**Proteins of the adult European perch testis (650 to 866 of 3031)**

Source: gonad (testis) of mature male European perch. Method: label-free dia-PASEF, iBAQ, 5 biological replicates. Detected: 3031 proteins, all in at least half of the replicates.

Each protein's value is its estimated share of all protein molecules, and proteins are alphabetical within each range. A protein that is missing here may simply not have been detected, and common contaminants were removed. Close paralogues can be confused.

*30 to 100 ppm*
A0A484C323 (Threonyl/alanyl tRNA synthetase SAD domain-containing protein); A0A484C5V9 (Thymopoietin a); A0A484C6C1 (Dystrobrevin alpha); A0A484C8F0 (Collagen alpha-1(XXV) chain); A0A484CBK8 (ATP-binding cassette sub-family E member 1); A0A484CKL5 (Negative elongation factor E); A0A484CLE5 (Jupiter microtubule associated homolog 1b); A0A484CN51 (Ig-like domain-containing protein); A0A484CQW9 (Vesicle-associated membrane protein-associated protein A); A0A484CSF7 (NADH dehydrogenase [ubiquinone] 1 alpha subcomplex subunit 10, mitochondrial); A0A484CT16 (Protein CMSS1); A0A484CUE4 (Purine nucleoside phosphorylase); A0A484CXC1 (Beta/gamma crystallin 'Greek key' domain-containing protein); A0A484D0N9 (EF-hand domain-containing protein); A0A484D542 (AB hydrolase-1 domain-containing protein); A0A484DBR5 (Hyaluronan/mRNA-binding protein domain-containing protein); A0A484DEB6 (NADH dehydrogenase [ubiquinone] iron-sulfur protein 4, mitochondrial); A0A484DEH0 (Tubby C-terminal domain-containing protein); A0A484DH51 (2-oxoisovalerate dehydrogenase subunit alpha); A0A484DJJ7 (Alpha-mannosidase); A0A484DJW5 (Peptidyl-prolyl cis-trans isomerase); A0A484DKG6 (Phosphatidic acid phosphatase type 2/haloperoxidase domain-containing protein); A0A484DLC3 (P-type domain-containing protein).
A0A484DPC1 (Uncharacterized protein); A0A484DPH8 (Cytochrome c oxidase subunit 5A, mitochondrial); A0A6A5DP00 (Fibrinogen C-terminal domain-containing protein); A0A6A5DQA9 (Josephin-1); A0A6A5DQQ0 (Protein phosphatase 1A); A0A6A5DS29 (Isoaspartyl peptidase/L-asparaginase); A0A6A5DSC5 (Ras-related protein Rab-1A); A0A6A5DTS3 (protein-serine/threonine phosphatase); A0A6A5DTU2 (Ras-related protein Rab-14); A0A6A5DUQ9 (Calpain catalytic domain-containing protein); A0A6A5DWF4 (Peptidase M16 N-terminal domain-containing protein); A0A6A5DYQ6 (EF-hand domain-containing protein); A0A6A5DYW4 (T-complex protein 1 subunit eta); A0A6A5DZ71 (Protein FAM162B); A0A6A5E0S2 (Glyceraldehyde-3-phosphate dehydrogenase); A0A6A5E2I6 (Thioredoxin domain-containing protein); A0A6A5E2R5 (Heme-binding protein 2); A0A6A5E381 (Ribosome receptor lysine/proline rich domain-containing protein); A0A6A5E3I0 (Signal recognition particle 14 kDa protein); A0A6A5E3Q1 (N-alpha-acetyltransferase 50); A0A6A5E3V7 (isopentenyl-diphosphate Delta-isomerase); A0A6A5E3Y1 (Charged multivesicular body protein 5); A0A6A5E554 (ADP-ribosylation factor-like protein 3).
A0A6A5E567 (glutamate dehydrogenase); A0A6A5E640 (Neurotransmitter-gated ion-channel ligand-binding domain-containing protein); A0A6A5E6E9 (Uncharacterized protein); A0A6A5E6Y4 (ADP-ribosylation factor-like protein 3); A0A6A5E7D8 (Sodium/potassium-transporting ATPase subunit beta); A0A6A5E8V1 (MBD domain-containing protein); A0A6A5E8Y6 (Aminotransferase class I/classII domain-containing protein); A0A6A5E9R0 (Acyl-CoA-binding domain-containing protein 6); A0A6A5EAB5 (T-complex protein 1 subunit epsilon); A0A6A5EAD6 (Sorbin and SH3 domain-containing protein 1); A0A6A5EBM1 (PX domain-containing protein); A0A6A5EC14 (Gamma-tubulin complex component); A0A6A5ECH6 (Peptidyl-prolyl cis-trans isomerase); A0A6A5EE32 (Transmembrane emp24 domain-containing protein 10); A0A6A5EEE3 (Secretagogin); A0A6A5EEG0 (Protein disulfide-isomerase A6); A0A6A5EEL1 (HAT C-terminal dimerisation domain-containing protein); A0A6A5EEP1 (Alpha-actinin-1); A0A6A5EEZ7 (Ig-like domain-containing protein); A0A6A5EF03 (DUF4706 domain-containing protein); A0A6A5EFQ4 (Adaptin ear-binding coat-associated protein 1); A0A6A5EGG1 (Thioredoxin domain-containing protein); A0A6A5EGJ8 (PHD-type domain-containing protein).
A0A6A5EGX1 (Vacuolar protein sorting-associated protein 72 homolog); A0A6A5EHJ6 (Coiled-coil domain-containing protein 151); A0A6A5EI50 (Annexin); A0A6A5EIX5 (Hyaluronan-binding protein 2); A0A6A5EJ34 (Beta-crystallin A2); A0A6A5EJV6 (Phospholipase B-like); A0A6A5EKH9 (Parvalbumin); A0A6A5EKV0 (Ubiquilin 4); A0A6A5EL78 (MRH domain-containing protein); A0A6A5ELD2 (Akirin-2); A0A6A5EMM0 (G protein-coupled receptor 61); A0A6A5EMW4 (Coiled-coil domain-containing protein 106); A0A6A5ENA1 (Phosphoglycerate mutase); A0A6A5ENZ6 (U2A'/phosphoprotein 32 family A C-terminal domain-containing protein); A0A6A5EPA6 (Prostaglandin reductase 1); A0A6A5EPP3 (Stanniocalcin); A0A6A5EQ91 (Prefoldin subunit 1); A0A6A5EQB6 (Phosphoglycerate kinase); A0A6A5ERA5 (4a-hydroxytetrahydrobiopterin dehydratase); A0A6A5ERE8 (Cilia- and flagella-associated protein 20); A0A6A5ERT9 (Carboxymuconolactone decarboxylase-like domain-containing protein); A0A6A5ES46 (C2 domain-containing protein); A0A6A5ES62 (DUF1907 domain-containing protein).
A0A6A5EST3 (E3 ubiquitin-protein ligase CHIP); A0A6A5ETE2 (Type-4 ice-structuring protein LS-12); A0A6A5EVA0 (IF rod domain-containing protein); A0A6A5EVM6 (Golgi SNAP receptor complex member 2); A0A6A5EVU5 (IF rod domain-containing protein); A0A6A5EWI9 (Carboxylesterase type B domain-containing protein); A0A6A5EXJ4 (Isocitrate dehydrogenase); A0A6A5F0D6 (NADH dehydrogenase [ubiquinone] 1 beta subcomplex subunit 7); A0A6A5F1Y9 (Collagen IV NC1 domain-containing protein); A0A6A5F4Q9 (26S proteasome regulatory subunit 6B); A0A6A5F4T4 (J domain-containing protein); A0A6A5F582 (Ubiquitin carboxyl-terminal hydrolase); A0A6A5F6A5 (Cilia- and flagella-associated protein 161); A0A6A5F6N4 (protein-tyrosine-phosphatase); A0A6A5F6U6 (PDZ domain-containing protein); A0A6A5F7N7 (Ubiquitin-conjugating enzyme E2 variant 2); A0A6A5F811 (ADF-H domain-containing protein); A0A6A5F932 (Cell division control protein 42 homolog); A0A6A5F968 (guanylate kinase); A0A6A5F9G6 (14-3-3 domain-containing protein); A0A6A5F9P1 (Uncharacterized protein); A0A6A5F9Z8 (Outer mitochondrial transmembrane helix translocase); A0A6A5FA00 (Domain of unknown function with conserved HDNR motif domain-containing protein).
A0A6A5FA61 (Uncharacterized protein); A0A6A5FAW1 (Multifunctional fusion protein); A0A6A5FAX9 (Hypoxanthine phosphoribosyltransferase); A0A6A5FB78 (Uncharacterized protein); A0A6A5FB99 (Phosphatidylethanolamine-binding protein 1); A0A6A5FCV6 (Serine hydroxymethyltransferase); A0A6A5FDA5 (NAD-capped RNA hydrolase NUDT12); A0A6A5FDE5 (Nucleoside diphosphate kinase homolog 7); A0A6A5FEK0 (Electron transfer flavoprotein subunit alpha); A0A6A5FFH0 (U5 small nuclear ribonucleoprotein 200 kDa helicase); A0A6A5FFR9 (Cytochrome c oxidase subunit); A0A6A5FG98 (Rab GDP dissociation inhibitor); A0A6A5FGV1 (Collagen IV NC1 domain-containing protein); A0A6A5FH14 (BRI3-binding protein); A0A6A5FH44 (C2H2-type domain-containing protein); A0A6A5FH92 (Phosphate transporter); A0A6A5FHB3 (Acyl-coenzyme A oxidase); A0A6A5FHL3 (PWWP domain-containing protein); A0A6A5FIE8 (Ubiquilin 4); A0A6A5FIY2 (Xaa-Pro dipeptidase); A0A6A5FJ09 (Protein tweety homolog); A0A6A5FJB3 (Uncharacterized protein); A0A6A5FJC1 (NAC-A/B domain-containing protein).
A0A6A5FJN2 (MSP domain-containing protein); A0A6A5FK68 (VOC domain-containing protein); A0A6A5FLI3 (Aspartate aminotransferase); A0A6A5FLK8 (Fibroblast growth factor); A0A6A5FMN4 (PABS domain-containing protein); A0A6A5FNF6 (Tropomodulin); A0A6A5FNR9 (Ig-like domain-containing protein); A0A6A5FP57 (Fructose-bisphosphate aldolase); A0A6A5FR41 (Protein FAM222B); A0A6A5FR53 (BTB domain-containing protein); A0A6A5FRR3 (3-hydroxyacyl-CoA dehydrogenase); A0A6A5FS33 (ODAD1 central coiled coil region domain-containing protein); A0A6A5FS52 (Myosin-11); A0A6A5FSC3 (Secernin-2); AK2 (Adenylate kinase 2, mitochondrial); EPR50_G00005500 (DEP domain-containing protein 7); EPR50_G00006570 (Tropomyosin alpha-1 chain); EPR50_G00030830 (Alpha-2-macroglobulin domain-containing protein); EPR50_G00031370 (G-protein coupled receptors family 1 profile domain-containing protein); EPR50_G00034880 (PDZ domain-containing protein); EPR50_G00039550 (G-protein coupled receptors family 1 profile domain-containing protein); EPR50_G00057280 (Endonuclease); EPR50_G00085750 (GTPase KRas).
EPR50_G00090020 (C2H2-type domain-containing protein); EPR50_G00090110 (Uncharacterized protein); EPR50_G00091320 (Adrenomedullin); EPR50_G00092750 (PCNA-associated factor); EPR50_G00094740 (PurE domain-containing protein); EPR50_G00104960 (Major facilitator superfamily (MFS) profile domain-containing protein); EPR50_G00111530 (m7GpppX diphosphatase); EPR50_G00141290 (Inward rectifier potassium channel C-terminal domain-containing protein); EPR50_G00164060 (Homeobox domain-containing protein); EPR50_G00191550 (Ig-like domain-containing protein); EPR50_G00191860 (Homeobox domain-containing protein); EPR50_G00216240 (Glycerol-3-phosphate phosphatase); EPR50_G00236360 (Uncharacterized protein); EPR50_G00241700 (Receptor ligand binding region domain-containing protein); EPR50_G00244850 (Cyclin-dependent kinase 20); PFLUV_G00007790 (Ig-like domain-containing protein); PFLUV_G00008490 (OCIA domain-containing protein 1); PFLUV_G00014310 (glutathione transferase); PFLUV_G00018100 (Mitochondrial import inner membrane translocase subunit); PFLUV_G00021640 (DUS-like FMN-binding domain-containing protein); PFLUV_G00022060 (Ig-like domain-containing protein); PFLUV_G00048930 (Mimecan); PFLUV_G00051240 (Ig-like domain-containing protein).
PFLUV_G00060250 (Coiled-coil domain-containing protein 30); PFLUV_G00062430 (IF rod domain-containing protein); PFLUV_G00076870 (Dihydropyrimidinase-related protein 2); PFLUV_G00092390 (Anaphylatoxin-like domain-containing protein); PFLUV_G00092930 (RING-type domain-containing protein); PFLUV_G00094320 (WH2 domain-containing protein); PFLUV_G00111540 (Choline transporter-like protein); PFLUV_G00113660 (Carboxylesterase type B domain-containing protein); PFLUV_G00121660 (ATP synthase subunit O, mitochondrial); PFLUV_G00126730 (Uncharacterized protein); PFLUV_G00139860 (Gypsy retrotransposon integrase-like protein 1); PFLUV_G00143840 (Uncharacterized protein); PFLUV_G00149120 (Beta/gamma crystallin 'Greek key' domain-containing protein); PFLUV_G00149130 (Beta/gamma crystallin 'Greek key' domain-containing protein); PFLUV_G00158980 (Tektin); PFLUV_G00160460 (SEA domain-containing protein); PFLUV_G00163580 (FHA domain-containing protein); PFLUV_G00169050 (Neuropeptide Y receptor type 2); PFLUV_G00172880 (Phosphoinositide 3-kinase regulatory subunit 5); PFLUV_G00174970 (Jupiter microtubule associated homolog 2); PFLUV_G00176820 (heme oxygenase (biliverdin-producing)); PFLUV_G00181060 (Myosin tail domain-containing protein); PFLUV_G00183210 (Peptidase S1 domain-containing protein).
PFLUV_G00192110 (C-type lectin domain-containing protein); PFLUV_G00195720 (interstitial collagenase); PFLUV_G00198320 (Uncharacterized protein); PFLUV_G00202660 (Secreted protein); PFLUV_G00216930 (Cytochrome P450 2K1-like); PFLUV_G00224750 (Srp40 C-terminal domain-containing protein); PFLUV_G00226050 (Thioredoxin-dependent peroxide reductase, mitochondrial); PFLUV_G00250360 (VWFC domain-containing protein); PFLUV_G00272490 (Uncharacterized protein); PFLUV_G00277510 (AAA ATPase AAA+ lid domain-containing protein).